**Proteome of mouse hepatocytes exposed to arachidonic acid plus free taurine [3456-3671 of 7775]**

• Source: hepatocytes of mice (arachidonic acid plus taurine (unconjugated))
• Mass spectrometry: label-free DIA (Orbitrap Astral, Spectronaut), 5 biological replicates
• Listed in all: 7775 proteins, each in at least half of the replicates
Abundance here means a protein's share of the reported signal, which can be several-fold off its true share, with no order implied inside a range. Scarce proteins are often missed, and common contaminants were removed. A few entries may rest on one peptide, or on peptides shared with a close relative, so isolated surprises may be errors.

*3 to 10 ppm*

| Gene name | Name |
| --- | --- |
| Aarsd1 | Alanyl-tRNA editing protein Aarsd1 |
| Abcf3 | ATP-binding cassette sub-family F member 3 |
| Abhd10 | Palmitoyl-protein thioesterase ABHD10, mitochondrial |
| Adss1 | Adenylosuccinate synthetase isozyme 1 |
| Agfg2 | Arf-GAP domain and FG repeat-containing protein 2 |
| Agpat5 | 1-acyl-sn-glycerol-3-phosphate acyltransferase epsilon |
| Akr1c20 | Akr1c20 protein |
| Akt2 | RAC-beta serine/threonine-protein kinase |
| Amy1 | Alpha-amylase 1 |
| Ap3s1 | AP-3 complex subunit sigma-1 |
| Apcs | Serum amyloid P-component |
| Arfip1 | Arfaptin-1 |
| Arhgef12 | Rho guanine nucleotide exchange factor 12 |
| Arrb2 | Beta-arrestin-2 |
| Arsk | Arylsulfatase K |
| Atf3 | Cyclic AMP-dependent transcription factor ATF-3 |
| Atrn | Attractin |
| Bag2 | BAG family molecular chaperone regulator 2 |
| Baiap2l1 | BAR/IMD domain-containing adapter protein 2-like 1 |
| Baz2b | Bromodomain adjacent to zinc finger domain protein 2B |
| Bltp2 | Bridge-like lipid transfer protein family member 2 |
| Bop1 | Ribosome biogenesis protein BOP1 |
| Bzw2 | eIF5-mimic protein 1 |
| Ca5b | Carbonic anhydrase 5B, mitochondrial |
| Cacybp | Calcyclin-binding protein |
| Camsap3 | Calmodulin-regulated spectrin-associated protein 3 |
| Cant1 | Soluble calcium-activated nucleotidase 1 |
| Casp6 | Caspase-6 |
| Ccdc124 | Coiled-coil domain-containing protein 124 |
| Ccdc167 | Coiled-coil domain-containing protein 167 |
| Cdcp1 | CUB domain-containing protein 1 |
| Chchd4 | Mitochondrial intermembrane space import and assembly protein 40 |
| Chmp3 | Charged multivesicular body protein 3 |
| Ciao1 | Probable cytosolic iron-sulfur protein assembly protein CIAO1 |
| Ckap4 | Cytoskeleton-associated protein 4 |
| Cpb2 | Carboxypeptidase B2 |
| Cpsf4 | Cleavage and polyadenylation specificity factor subunit 4 |
| Csk | Tyrosine-protein kinase CSK |
| Csnk2a2 | Casein kinase II subunit alpha' |
| Ctbs | Di-N-acetylchitobiase |
| Ctr9 | RNA polymerase-associated protein CTR9 homolog |
| Cwc22 | Pre-mRNA-splicing factor CWC22 homolog |
| Cxcl10 | C-X-C motif chemokine 10 |
| Cyba | Cytochrome b-245 light chain |
| Cyp2ab1 | Cytochrome P450, family 2, subfamily ab, polypeptide 1 |
| D17h6s53e | Uncharacterized protein C6orf47 homolog |
| D2hgdh | D-2-hydroxyglutarate dehydrogenase, mitochondrial |
| Dcaf1 | DDB1- and CUL4-associated factor 1 |
| Dctn1 | Dynactin subunit 1 |
| Ddx41 | Probable ATP-dependent RNA helicase DDX41 |
| Dennd4c | DENN domain-containing protein 4C |
| Dennd5b | DENN domain-containing protein 5B |
| Dhx29 | ATP-dependent RNA helicase DHX29 |
| Dipk2a | Divergent protein kinase domain 2A |
| Dnajb1 | DnaJ homolog subfamily B member 1 |
| Dnajc5 | DnaJ homolog subfamily C member 5 |
| Edc3 | Enhancer of mRNA-decapping protein 3 |
| Edf1 | Endothelial differentiation-related factor 1 |
| Eef1e1 | Eukaryotic translation elongation factor 1 epsilon-1 |
| Eepd1 | Endonuclease/exonuclease/phosphatase family domain-containing protein 1 |
| Eif2b3 | Translation initiation factor eIF2B subunit gamma |
| Eif2b5 | Translation initiation factor eIF2B subunit epsilon |
| Eif4g3 | Eukaryotic translation initiation factor 4 gamma 3 |
| Ephb4 | Ephrin type-B receptor 4 |
| Exosc5 | Exosome complex component RRP46 |
| Exosc9 | Exosome complex component RRP45 |
| Fhip2a | FHF complex subunit HOOK interacting protein 2A |
| Gak | Cyclin-G-associated kinase |
| Gdi1 | Rab GDP dissociation inhibitor alpha |
| Gfpt1 | Glutamine--fructose-6-phosphate aminotransferase [isomerizing] 1 |
| Ghdc | GH3 domain-containing protein |
| Gpr180 | Integral membrane protein GPR180 |
| Gspt2 | Eukaryotic peptide chain release factor GTP-binding subunit ERF3B |
| Gstm4 | Glutathione S-transferase Mu 4 |
| Gtf3c1 | General transcription factor 3C polypeptide 1 |
| Gyg1 | Glycogenin-1 |
| H2-Q4 | Histocompatibility 2, Q region locus 4 |
| Hira | Protein HIRA |
| Hk1 | Hexokinase-1 |
| Hnmt | Histamine N-methyltransferase |
| Hnrnph3 | Heterogeneous nuclear ribonucleoprotein H3 |
| Hpn | Serine protease hepsin |
| Hs1bp3 | HCLS1-binding protein 3 |
| Hscb | Iron-sulfur cluster co-chaperone protein HscB |
| Icmt | Protein-S-isoprenylcysteine O-methyltransferase |
| Ifi204 | Interferon-activable protein 204 |
| Ipo7 | Importin-7 |
| Irs1 | Insulin receptor substrate 1 |
| Itga6 | Integrin alpha-6 |
| Itih1 | Inter-alpha-trypsin inhibitor heavy chain H1 |
| Kmt2d | Histone-lysine N-methyltransferase 2D |
| Larp7 | La-related protein 7 |
| Leo1 | RNA polymerase-associated protein LEO1 |
| Lhpp | Phospholysine phosphohistidine inorganic pyrophosphate phosphatase |
| Lims2 | LIM and senescent cell antigen-like-containing domain protein 2 |
| Lrba | Lipopolysaccharide-responsive and beige-like anchor protein |
| Lrrc8a | Volume-regulated anion channel subunit LRRC8A |
| Lrrfip1 | Leucine-rich repeat flightless-interacting protein 1 |
| Lyar | Cell growth-regulating nucleolar protein |
| Mad1l1 | Mitotic spindle assembly checkpoint protein MAD1 |
| Man1b1 | Endoplasmic reticulum mannosyl-oligosaccharide 1,2-alpha-mannosidase |
| Map1lc3a | Microtubule-associated protein 1 light chain 3 alpha |
| Mapre3 | Microtubule-associated protein RP/EB family member 3 |
| Marchf6 | E3 ubiquitin-protein ligase MARCHF6 |
| Mark3 | MAP/microtubule affinity-regulating kinase 3 |
| Mbd2 | Methyl-CpG-binding domain protein 2 |
| Mcl1 | Induced myeloid leukemia cell differentiation protein Mcl-1 homolog |
| Mfap1a/Mfap1b | Microfibrillar-associated protein 1A |
| Micu1 | Calcium uptake protein 1, mitochondrial |
| Micu2 | Calcium uptake protein 2, mitochondrial |
| Mien1 | Migration and invasion enhancer 1 |
| Mme | Neprilysin |
| Mtus1 | Microtubule-associated tumor suppressor 1 homolog |
| Myh11 | Myosin-11 |
| Myo9b | Unconventional myosin-IXb |
| Myorg | Myogenesis-regulating glycosidase |
| Naa50 | N-alpha-acetyltransferase 50 |
| Ncbp2as2 | Ncbp2 antisense 2 (head to head) |
| Ndc1 | Nucleoporin NDC1 |
| Nfic | Nuclear factor 1 C-type |
| Nme6 | Nucleoside diphosphate kinase 6 |
| Noa1 | Nitric oxide-associated protein 1 |
| Noc4l | Nucleolar complex protein 4 homolog |
| Npepps | Puromycin-sensitive aminopeptidase |
| Nub1 | NEDD8 ultimate buster 1 |
| Nudt5 | ADP-sugar pyrophosphatase |
| Nup188 | Nucleoporin NUP188 |
| Nutf2 | Nuclear transport factor 2 |
| Osgepl1 | tRNA N6-adenosine threonylcarbamoyltransferase, mitochondrial |
| Parp14 | Protein mono-ADP-ribosyltransferase PARP14 |
| Pds5a | Sister chromatid cohesion protein PDS5 homolog A |
| Pex2 | Peroxisome biogenesis factor 2 |
| Phka2 | Phosphorylase b kinase regulatory subunit alpha, liver isoform |
| Pip4p1 | Type 1 phosphatidylinositol 4,5-bisphosphate 4-phosphatase |
| Plekha7 | Pleckstrin homology domain-containing family A member 7 |
| Plod1 | Procollagen-lysine,2-oxoglutarate 5-dioxygenase 1 |
| Plscr2 | Phospholipid scramblase 2 |
| Polg2 | DNA polymerase subunit gamma-2 |
| Polr1c | DNA-directed RNA polymerases I and III subunit RPAC1 |
| Ppfibp2 | Liprin-beta-2 |
| Ppm1g | Protein phosphatase 1G |
| Ppp1r12a | Protein phosphatase 1 regulatory subunit 12A |
| Ppp2r5a | Serine/threonine-protein phosphatase 2A 56 kDa regulatory subunit alpha isoform |
| Ppp4c | Serine/threonine-protein phosphatase 4 catalytic subunit |
| Ppp6r3 | Serine/threonine-protein phosphatase 6 regulatory subunit 3 |
| Praf2 | PRA1 family protein 2 |
| Prmt1 | Protein arginine N-methyltransferase 1 |
| Ptpn2 | Tyrosine-protein phosphatase non-receptor type 2 |
| Pygb | Glycogen phosphorylase, brain form |
| Pym1 | Partner of Y14 and mago |
| Q9CRC3 | UPF0235 protein C15orf40 homolog |
| Rab22a | Ras-related protein Rab-22A |
| Rab33b | Ras-related protein Rab-33B |
| Rbm12 | RNA-binding protein 12 |
| Rbm27 | RNA-binding protein 27 |
| Rnf114 | E3 ubiquitin-protein ligase RNF114 |
| Rprd1b | Regulation of nuclear pre-mRNA domain-containing protein 1B |
| Rrp12 | RRP12-like protein |
| Rufy1 | RUN and FYVE domain-containing protein 1 |
| Scaf11 | SR-related CTD-associated factor 11 |
| Scaf8 | SR-related and CTD-associated factor 8 |
| Sdhaf1 | Succinate dehydrogenase assembly factor 1, mitochondrial |
| Sec22a | Vesicle-trafficking protein SEC22a |
| Selenop | Selenoprotein P |
| Septin5 | Septin-5 |
| Serinc1 | Serine incorporator 1 |
| Serinc3 | Serine incorporator 3 |
| Serpinb6 | Serpin B6 |
| Sgta | Small glutamine-rich tetratricopeptide repeat-containing protein alpha |
| Sh3bgrl | Adapter Sh3bgrl |
| Sil1 | Nucleotide exchange factor SIL1 |
| Skic3 | Superkiller complex protein 3 |
| Skt | Sickle tail protein |
| Slc11a2 | Natural resistance-associated macrophage protein 2 |
| Slc15a4 | Solute carrier family 15 member 4 |
| Slc17a3 | Solute carrier family 17 (sodium phosphate), member 3 |
| Slc25a40 | Mitochondrial glutathione transporter SLC25A40 |
| Smarca4 | SWI/SNF-related matrix-associated actin-dependent regulator of chromatin subfamily A member 4 |
| Smdt1 | Essential MCU regulator, mitochondrial |
| Smim26 | Gene model 561, (NCBI) |
| Smpd4 | Sphingomyelin phosphodiesterase 4 |
| Snap47 | Synaptosomal-associated protein 47 |
| Snrpc | U1 small nuclear ribonucleoprotein C |
| Specc1 | Cytospin-B |
| Srbd1 | S1 RNA-binding domain-containing protein 1 |
| Stab2 | Stabilin-2 |
| Stat2 | Signal transducer and activator of transcription 2 |
| Stk24 | Serine/threonine-protein kinase 24 |
| Stx17 | Syntaxin-17 |
| Sun2 | SUN domain-containing protein 2 |
| Tat | Tyrosine aminotransferase |
| Tbl1xr1 | F-box-like/WD repeat-containing protein TBL1XR1 |
| Tbl3 | Transducin beta-like protein 3 |
| Tcf25 | Ribosome quality control complex subunit TCF25 |
| Thnsl1 | Threonine synthase-like 1 |
| Thoc3 | THO complex subunit 3 |
| Tmem115 | Transmembrane protein 115 |
| Tmem131 | Transmembrane protein 131 |
| Tmem86b | Lysoplasmalogenase TMEM86B |
| Tpd52 | Tumor protein D52 |
| Trmt112 | Multifunctional methyltransferase subunit TRM112-like protein |
| Tut7 | Terminal uridylyltransferase 7 |
| Ube2d3 | Ubiquitin-conjugating enzyme E2 D3 |
| Ubr4 | E3 ubiquitin-protein ligase UBR4 |
| Ugt2b38 | UDP glucuronosyltransferase 2 family, polypeptide B38 |
| Usp4 | Ubiquitin carboxyl-terminal hydrolase 4 |
| Vac14 | Protein VAC14 homolog |
| Vnn3 | Vascular non-inflammatory molecule 3 |
| Vps26b | Vacuolar protein sorting-associated protein 26B |
| Wasf2 | Actin-binding protein WASF2 |
| Wasl | Actin nucleation-promoting factor WASL |
| Wdfy1 | WD repeat and FYVE domain-containing protein 1 |
| Wipi2 | WD repeat domain phosphoinositide-interacting protein 2 |
| Xpo7 | Exportin-7 |
| Zfyve26 | Zinc finger FYVE domain-containing protein 26 |
| Znhit2 | Zinc finger HIT domain-containing protein 2 |